SM 18:1;O2/20:1

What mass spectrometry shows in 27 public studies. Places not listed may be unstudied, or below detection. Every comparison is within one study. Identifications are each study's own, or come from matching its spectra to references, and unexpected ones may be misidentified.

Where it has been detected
- liver (Mus musculus): 4 studies
- blood plasma (Homo sapiens): 3 studies
- cerebral cortex (Mus musculus): 2 studies
- blood serum (Mus musculus): 2 studies
- dermal fibroblasts (Homo sapiens): 1 study
- esophagus (Homo sapiens): 1 study
- blood serum (Homo sapiens): 1 study
- MCF-7 cells (Homo sapiens): 1 study
- T-47D cells (Homo sapiens): 1 study
- A549 cells (Homo sapiens): 1 study
- T3M4 cells (Homo sapiens): 1 study
- temporal cortex (Brodmann area 38) (Homo sapiens): 1 study
- epididymal adipose tissue (Mus musculus): 1 study
- skeletal muscle (Mus musculus): 1 study
- bone marrow-derived macrophages (Mus musculus): 1 study
- liver tumor (Mus musculus): 1 study
- cortical neurons (Mus musculus): 1 study
- blood serum (Mus musculus with Toxoplasma gondii): 1 study
- blood plasma (Mus musculus): 1 study
- spinal cord (Mus musculus): 1 study
- spleen (Myotis lucifugus): 1 study
- spleen (Myotis lucifugus with Pseudogymnoascus destructans): 1 study
- white adipose tissue (Myotis lucifugus): 1 study

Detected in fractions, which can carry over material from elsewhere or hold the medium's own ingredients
- SH-SY5Y cells, endolysosomes (Homo sapiens): 1 study
- frontal cortex, extracellular vesicles (Homo sapiens): 1 study

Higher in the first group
- high-fat diet for 10 weeks vs chow diet, both in adult mice — blood plasma of male C57BL/6 mice — 2.9x (n=10)
- acetylated LDL preload vs untreated — bone marrow-derived macrophages from male C57BL/6J mice — 1.9x (n=4)
- TLR7 ligand (48 h) vs no ligand, both preloaded with acetylated LDL — bone marrow-derived macrophages from male C57BL/6J mice — 1.6x (n=4)
- TLR9 ligand (48 h) vs no ligand, both preloaded with acetylated LDL — bone marrow-derived macrophages from male C57BL/6J mice — 1.6x (n=4)
- TLR3 ligand (48 h) vs untreated, TRIF knockout — bone marrow-derived macrophages from C57BL/6J mice — 1.5x (n=4)
- colorectal cancer vs healthy controls — human feces — 6.1x (n=30)
- palbociclib (200 nM, 7 days) vs DMSO — human T-47D breast cancer cells — 1.6x (n=4)

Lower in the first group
- deoxycholic acid in drinking water vs plain water, both on chow diet — serum of adult male C57BL/6 mice — 1.9x (n=11)
- chronic 10% CCl4 vs olive oil control — liver of adult male mice — 1.5x (n=6)